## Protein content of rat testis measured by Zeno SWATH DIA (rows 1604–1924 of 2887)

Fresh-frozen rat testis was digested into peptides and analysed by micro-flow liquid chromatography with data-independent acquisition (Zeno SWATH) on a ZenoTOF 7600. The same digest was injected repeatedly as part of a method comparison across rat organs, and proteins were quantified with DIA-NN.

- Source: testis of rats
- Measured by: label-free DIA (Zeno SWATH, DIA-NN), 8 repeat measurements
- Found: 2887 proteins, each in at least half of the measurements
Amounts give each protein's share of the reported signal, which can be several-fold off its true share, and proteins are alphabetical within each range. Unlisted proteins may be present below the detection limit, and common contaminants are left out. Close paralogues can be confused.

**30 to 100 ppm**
- AP2-associated protein kinase 1 (Aak1)
- Cholesterol transporter ABCA5 (Abca5)
- Lysophosphatidylserine lipase ABHD12 (Abhd12)
- Long-chain-fatty-acid--CoA ligase ACSBG2 (Acsbg2)
- Actin-like protein 6B (Actl6b)
- ADP-ribosylhydrolase ARH1 (Adprh)
- Afadin (Afdn)
- Alkyldihydroxyacetonephosphate synthase, peroxisomal (Agps)
- AH receptor-interacting protein (Aip)
- A-kinase anchor protein 1, mitochondrial (Akap1)
- 3-alpha-hydroxysteroid dehydrogenase (Akr1c9)
- RAC-alpha serine/threonine-protein kinase (Akt1)
- Aldehyde dehydrogenase family 3 member B1 (Aldh3b1)
- Alkaline phosphatase, tissue-nonspecific isozyme (Alpl)
- Protein AMBP (Ambp)
- Aldehyde oxidase 1 (Aox1)
- Serine/threonine-protein kinase A-Raf (Araf)
- Rho GTPase-activating protein 17 (Arhgap17)
- ADP-ribosylation factor-like protein 2 (Arl2)
- Armadillo repeat-containing protein 10 (Armc10)
- Ubiquitin-like-conjugating enzyme ATG3 (Atg3)
- Atlastin-3 (Atl3)
- Sodium/potassium-transporting ATPase subunit alpha-2 (Atp1a2)
- Plasma membrane calcium-transporting ATPase 1 (Atp2b1)
- Ataxin-3 (Atxn3)
- Methylglutaconyl-CoA hydratase, mitochondrial (Auh)
- BAG family molecular chaperone regulator 5 (Bag5)
- Brain acid soluble protein 1 (Basp1)
- Bridging integrator 2 (Bin2)
- BRO1 domain-containing protein BROX (Brox)
- Seipin (Bscl2)
- Protein BUD31 homolog (Bud31)
- Voltage-dependent P/Q-type calcium channel subunit alpha-1A (Cacna1a)
- Calcium/calmodulin-dependent protein kinase type II subunit alpha (Camk2a)
- Macrophage-capping protein (Capg)
- Calpain 11 (Capn11)
- Calpain-2 catalytic subunit (Capn2)
- F-actin-capping protein subunit alpha-3 (Capza3)
- Caveolae-associated protein 3 (Cavin3)
- Coiled-coil domain-containing protein 33 (Ccdc33)
- Serine/threonine-protein kinase MRCK beta (Cdc42bpb)
- Cyclin-dependent kinase 2 (Cdk2)
- CDK5 regulatory subunit-associated protein 2 (Cdk5rap2)
- CDKN2A-interacting protein (Cdkn2aip)
- CUGBP Elav-like family member 2 (Celf2)
- Centrosomal protein of 41 kDa (Cep41)
- Cilia- and flagella-associated protein 97 (Cfap97)
- Craniofacial development protein 1 (Cfdp1)
- Chromodomain-helicase-DNA-binding protein 5 (Chd5)
- Cysteine and histidine-rich domain-containing protein 1 (Chordc1)
- Ciliary microtubule inner protein 2A (Cimip2a)
- Chloride intracellular channel protein 6 (Clic6)
- CAP-Gly domain-containing linker protein 1 (Clip1)
- Methylosome subunit pICln (Clns1a)
- ATP-dependent clpX-like chaperone, mitochondrial (Clpx)
- Clusterin-associated protein 1 (Cluap1)
- Citramalyl-CoA lyase, mitochondrial (Clybl)
- Calponin-3 (Cnn3)
- Conserved oligomeric Golgi complex subunit 6 (Cog6)
- NADPH-dependent 3-demethoxyubiquinone 3-hydroxylase, mitochondrial (Coq7)
- Mast cell carboxypeptidase A (Cpa3)
- Carboxypeptidase D (Cpd)
- Copine-1 (Cpne1)
- Copine-9 (Cpne9)
- Serine/threonine-protein phosphatase CPPED1 (Cpped1)
- Cleavage and polyadenylation specificity factor subunit 7 (Cpsf7)
- Tyrosine-protein kinase CSK (Csk)
- Casein kinase I isoform delta (Csnk1d)
- Chondroitin sulfate proteoglycan 4 (Cspg4)
- Cleavage stimulation factor subunit 1 (Cstf1)
- C-terminal-binding protein 1 (Ctbp1)
- CTP synthase 2 (Ctps2)
- Pro-cathepsin H (Ctsh)
- Protein CutA (Cuta)
- Spliceosome-associated protein CWC27 homolog (Cwc27)
- Cytochrome b5 type B (Cyb5b)
- NADH-cytochrome b5 reductase 2 (Cyb5r2)
- Cytochrome P450 2A1 (Cyp2a1)
- Cytochrome P450 4F1 (Cyp4f1)
- Disabled homolog 2 (Dab2)
- Dolichyl-diphosphooligosaccharide--protein glycosyltransferase subunit DAD1 (Dad1)
- DDB1- and CUL4-associated factor 8 (Dcaf8)
- m7GpppX diphosphatase (Dcps)
- Nucleolar RNA helicase 2 (Ddx21)
- Protein DEK (Dek)
- Dehydrogenase/reductase SDR family member 4 (Dhrs4)
- Dehydrogenase/reductase SDR family member 7B (Dhrs7b)
- ATP-dependent RNA helicase DHX30 (Dhx30)
- Dynein axonemal heavy chain 5 (Dnah5)
- DnaJ homolog subfamily C member 2 (Dnajc2)
- Dynamin-1 (Dnm1)
- Deoxynucleotidyltransferase terminal-interacting protein 1 (Dnttip1)
- Dynein regulatory complex protein 1 (Drc1)
- Dynein light chain 2, cytoplasmic (Dynll2)
- Dynein light chain roadblock-type 1 (Dynlrb1)
- Endothelial differentiation-related factor 1 (Edf1)
- Elongator complex protein 2 (Elp2)
- ER membrane protein complex subunit 8 (Emc8)
- Alpha-endosulfine (Ensa)
- Bifunctional epoxide hydrolase 2 (Ephx2)
- Endoplasmic reticulum aminopeptidase 1 (Erap1)
- Endoplasmic reticulum metallopeptidase 1 (Ermp1)
- Exocyst complex component 7 (Exoc7)
- Junctional adhesion molecule A (F11r)
- Fatty acid-binding protein 12 (FABP12)
- Acyl-CoA 6-desaturase (Fads2)
- FAS-associated factor 1 (Faf1)
- Fumarylacetoacetase (Fah)
- Oxaloacetate tautomerase FAHD1, mitochondrial (Fahd1)
- Fibronectin type 3 and ankyrin repeat domains 1 protein (Fank1)
- F-box only protein 30 (Fbxo30)
- F-box/WD repeat-containing protein 5 (Fbxw5)
- F-BAR domain only protein 2 (Fcho2)
- Flap endonuclease 1 (Fen1)
- Peptidyl-prolyl cis-trans isomerase FKBP8 (Fkbp8)
- Flotillin-2 (Flot2)
- Fragile X messenger ribonucleoprotein 1 (Fmr1)
- Glutamate carboxypeptidase 2 (Folh1)
- Fibrous sheath CABYR-binding protein (Fscb)
- Frataxin, mitochondrial (Fxn)
- Lysosomal alpha-glucosidase (Gaa)
- Gamma-aminobutyric acid receptor-associated protein-like 2 (Gabarapl2)
- Cyclin-G-associated kinase (Gak)
- Growth arrest-specific protein 7 (Gas7)
- Glycine cleavage system H protein, mitochondrial (Gcsh)
- Glutamine--fructose-6-phosphate aminotransferase [isomerizing] 1 (Gfpt1)
- ADP-ribosylation factor-binding protein GGA3 (Gga3)
- Cytokine-like nuclear factor N-PAC (Glyr1)
- GMP reductase 1 (Gmpr)
- Guanine nucleotide-binding protein G(i) subunit alpha-3 (Gnai3)
- Guanine nucleotide-binding protein G(I)/G(S)/G(T) subunit beta-3 (Gnb3)
- Dihydroxyacetone phosphate acyltransferase (Gnpat)
- Golgin subfamily A member 2 (Golga2)
- Maleylacetoacetate isomerase (Gstz1)
- Transcription initiation factor IIB (Gtf2b)
- Glycogenin-1 (Gyg1)
- Histone acetyltransferase type B catalytic subunit (Hat1)
- Hemogen (Hemgn)
- Hepatocyte growth factor-regulated tyrosine kinase substrate (Hgs)
- 3-hydroxyisobutyryl-CoA hydrolase, mitochondrial (Hibch)
- Porphobilinogen deaminase (Hmbs)
- Hydroxymethylglutaryl-CoA synthase, cytoplasmic (Hmgcs1)
- Heme oxygenase 1 (Hmox1)
- 3 beta-hydroxysteroid dehydrogenase/Delta 5-->4-isomerase type 1 (Hsd3b1)
- Hsp70-binding protein 1 (Hspbp1)
- Immediate early response 3-interacting protein 1 (Ier3ip1)
- Intraflagellar transport protein 46 homolog (Ift46)
- Protein Red (Ik)
- Junctional adhesion molecule C (Jam3)
- Kelch-like protein 36 (Klhl36)
- Small kinetochore-associated protein (Knstrn)
- Endoribonuclease LACTB2 (Lactb2)
- La-related protein 7 (Larp7)
- Mitochondrial proton/calcium exchanger protein (Letm1)
- Legumain (Lgmn)
- Phospholysine phosphohistidine inorganic pyrophosphate phosphatase (Lhpp)
- Protein lin-7 homolog A (Lin7a)
- Leucyl-cystinyl aminopeptidase (Lnpep)
- Lipolysis-stimulated lipoprotein receptor (Lsr)
- Acyl-protein thioesterase 2 (Lypla2)
- Complex III assembly factor LYRM7 (Lyrm7)
- ADP-ribose glycohydrolase MACROD1 (Macrod1)
- Melanoma-associated antigen B16 (Mageb16)
- Amine oxidase [flavin-containing] B (Maob)
- Microtubule-associated protein 1S (Map1s)
- Microtubule-associated protein 2 (Map2)
- Dual specificity mitogen-activated protein kinase kinase 2 (Map2k2)
- Myristoylated alanine-rich C-kinase substrate (Marcks)
- Serine/threonine-protein kinase MARK2 (Mark2)
- Methionine adenosyltransferase 2 subunit beta (Mat2b)
- Muscleblind-like protein 2 (Mbnl2)
- Cell surface glycoprotein MUC18 (Mcam)
- Methylcrotonoyl-CoA carboxylase subunit alpha, mitochondrial (Mccc1)
- Methylcrotonoyl-CoA carboxylase beta chain, mitochondrial (Mccc2)
- Mast cell protease 1 (Mcpt1)
- Mapk-regulated corepressor-interacting protein 1 (Mcrip1)
- Mediator of DNA damage checkpoint protein 1 (Mdc1)
- Mitofusin-2 (Mfn2)
- MOB-like protein phocein (Mob4)
- MAGUK p55 subfamily member 2 (Mpp2)
- Myosin phosphatase Rho-interacting protein (Mprip)
- Large ribosomal subunit protein uL14m (Mrpl14)
- Metastasis-associated protein MTA1 (Mta1)
- Phosphatidylinositol-3,5-bisphosphate 3-phosphatase MTMR6 (Mtmr6)
- Myb-binding protein 1A (Mybbp1a)
- Unconventional myosin-Id (Myo1d)
- Unconventional myosin-Vb (Myo5b)
- N-acetyl-D-glucosamine kinase (Nagk)
- NADH dehydrogenase [ubiquinone] 1 alpha subcomplex subunit 11 (Ndufa11)
- Omega-amidase NIT2 (Nit2)
- NmrA-like family domain-containing protein 1 (Nmral1)
- N-acetylneuraminate lyase (Npl)
- N-terminal Xaa-Pro-Lys N-methyltransferase 1 (Ntmt1)
- Diphosphoinositol polyphosphate phosphohydrolase 2 (Nudt4)
- Protein numb homolog (Numb)
- Nuclear pore complex protein Nup54 (Nup54)
- Nuclear pore complex protein Nup88 (Nup88)
- Protein O-GlcNAcase (Oga)
- tRNA N6-adenosine threonylcarbamoyltransferase (Osgep)
- T-kininogen 2 (P08932)
- RT1 class I histocompatibility antigen, AA alpha chain (P16391)
- Prolyl 4-hydroxylase subunit alpha-1 (P4ha1)
- Protein kinase C and casein kinase substrate in neurons 2 protein (Pacsin2)
- Platelet-activating factor acetylhydrolase 2, cytoplasmic (Pafah2)
- Palladin (Palld)
- Alpha-parvin (Parva)
- Pterin-4-alpha-carbinolamine dehydratase (Pcbd1)
- Propionyl-CoA carboxylase alpha chain, mitochondrial (Pcca)
- Prenylcysteine oxidase 1 (Pcyox1)
- Choline-phosphate cytidylyltransferase A (Pcyt1a)
- Programmed cell death protein 2 (Pdcd2)
- PDZ and LIM domain protein 1 (Pdlim1)
- PDZ and LIM domain protein 3 (Pdlim3)
- 3-phosphoinositide-dependent protein kinase 1 (Pdpk1)
- Peroxisomal membrane protein PEX14 (Pex14)
- Peroxisomal biogenesis factor 19 (Pex19)
- Phosphatidylinositol 4-kinase type 2-alpha (Pi4k2a)
- PIH1 domain-containing protein 1 (Pih1d1)
- Phosphatidylinositol 5-phosphate 4-kinase type-2 gamma (Pip4k2c)
- Pirin (Pir)
- Phosphatidylinositol transfer protein beta isoform (Pitpnb)
- Serine/threonine-protein kinase N1 (Pkn1)
- Serine/threonine-protein kinase N2 (Pkn2)
- Phospholipase B-like 1 (Plbd1)
- 1-phosphatidylinositol 4,5-bisphosphate phosphodiesterase gamma-2 (Plcg2)
- Pleckstrin homology domain-containing family F member 1 (Plekhf1)
- Plastin-3 (Pls3)
- Paraneoplastic antigen Ma1 homolog (Pnma1)
- Pyridoxine-5'-phosphate oxidase (Pnpo)
- Serum paraoxonase/arylesterase 1 (Pon1)
- Serum paraoxonase/arylesterase 2 (Pon2)
- Inositol hexakisphosphate and diphosphoinositol-pentakisphosphate kinase 1 (Ppip5k1)
- E3 ubiquitin-protein ligase PPP1R11 (Ppp1r11)
- Neurabin-2 (Ppp1r9b)
- Serine/threonine-protein phosphatase 2A 56 kDa regulatory subunit beta isoform (Ppp2r5b)
- Prolyl endopeptidase-like (Prepl)
- cAMP-dependent protein kinase type II-beta regulatory subunit (Prkar2b)
- Serine/threonine-protein kinase PRP4 homolog (Prp4k)
- Phosphoribosyl pyrophosphate synthase-associated protein 1 (Prpsap1)
- Protein PRRC2A (Prrc2a)
- Exopolyphosphatase PRUNE1 (Prune1)
- Proteasome subunit beta type-10 (Psmb10)
- Prostacyclin synthase (Ptgis)
- Tyrosine-protein phosphatase non-receptor type 11 (Ptpn11)
- Uncharacterized protein CXorf49 homolog (Q3KR64)
- Uncharacterized protein C12orf60 homolog (Q4KLZ4)
- Rab11 family-interacting protein 1 (Rab11fip1)
- Ras-related protein Rab-1B (Rab1b)
- Ras-related protein Rab-28 (Rab28)
- Rab GTPase-binding effector protein 2 (Rabep2)
- Ribonucleoprotein PTB-binding 1 (Raver1)
- RNA-binding protein 42 (Rbm42)
- RNA-binding protein 4B (Rbm4b)
- Reticulocalbin-3 (Rcn3)
- Replication factor C subunit 2 (Rfc2)
- Regulator of microtubule dynamics protein 2 (Rmdn2)
- E3 ubiquitin-protein ligase RNF123 (Rnf123)
- E3 ubiquitin-protein ligase RNF146 (Rnf146)
- Rho-associated protein kinase 2 (Rock2)
- RNA polymerase II-associated protein 3 (Rpap3)
- Ribosomal protein S6 kinase alpha-1 (Rps6ka1)
- RWD domain-containing protein 1 (Rwdd1)
- Ryanodine receptor 2 (Ryr2)
- U4/U6.U5 tri-snRNP-associated protein 1 (Sart1)
- Retinoid-inducible serine carboxypeptidase (Scpep1)
- N-terminal kinase-like protein (Scyl1)
- Selenocysteine insertion sequence-binding protein 2 (Secisbp2)
- Septin-10 (Septin10)
- Septin-8 (Septin8)
- Actin-histidine N-methyltransferase (Setd3)
- SAGA-associated factor 29 (Sgf29)
- Protein Shroom2 (Shroom2)
- Shootin-1 (Shtn1)
- Kidney mitochondrial carrier protein 1 (Slc25a30)
- Long-chain fatty acid transport protein 5 (Slc27a5)
- SWI/SNF-related matrix-associated actin-dependent regulator of chromatin subfamily A member 4 (Smarca4)
- Synaptosomal-associated protein 23 (Snap23)
- Synaptosomal-associated protein 29 (Snap29)
- Sperm-associated antigen 1 (Spag1)
- SPRY domain-containing protein 4 (Spryd4)
- Translocon-associated protein subunit delta (Ssr4)
- STAM-binding protein (Stambp)
- Serine/threonine-protein kinase STK11 (Stk11)
- Stomatin-like protein 2, mitochondrial (Stoml2)
- Syntaxin-17 (Stx17)
- Syntaxin-18 (Stx18)
- ATP-dependent RNA helicase SUPV3L1, mitochondrial (Supv3l1)
- Synaptonemal complex central element protein 1 (Syce1)
- Synaptonemal complex protein 2 (Sycp2)
- Putative protein T-ENOL (T-enol)
- Tax1-binding protein 1 homolog (Tax1bp1)
- Testis development-related protein (Tdrp)
- THO complex subunit 6 homolog (Thoc6)
- Thyroid hormone-inducible hepatic protein (Thrsp)
- Transmembrane emp24 domain-containing protein 5 (Tmed5)
- Transmembrane protein 126A (Tmem126a)
- Tropomodulin-1 (Tmod1)
- Toll-interacting protein (Tollip)
- Nucleoprotein TPR (Tpr)
- TRAF3-interacting protein 1 (Traf3ip1)
- Trafficking protein particle complex subunit 13 (Trappc13)
- Trafficking protein particle complex subunit 4 (Trappc4)
- Tripartite motif-containing protein 3 (Trim3)
- Thioredoxin domain-containing protein 9 (Txndc9)
- Ubiquitin-like protein 4A (Ubl4a)
- Ubiquitin-fold modifier 1 (Ufm1)
- Ubiquinol-cytochrome-c reductase complex assembly factor 2 (Uqcc2)
- Ubiquitin carboxyl-terminal hydrolase 11 (Usp11)
- Ubiquitin carboxyl-terminal hydrolase 16 (Usp16)
- Vacuolar protein-sorting-associated protein 25 (Vps25)
- Syndetin (Vps50)
- WW domain-binding protein 2 (Wbp2)
- Ribosome biogenesis protein WDR12 (Wdr12)
- WD repeat-containing protein 5 (Wdr5)
- WD repeat domain phosphoinositide-interacting protein 2 (Wipi2)
- Xylulose kinase (Xylb)
- Tyrosine-protein kinase Yes (Yes1)
- Zinc finger CCCH domain-containing protein 15 (Zc3h15)
- Zinc finger RNA-binding protein (Zfr)
- Zinc finger Ran-binding domain-containing protein 2 (Zranb2)
- Centromere/kinetochore protein zw10 homolog (Zw10)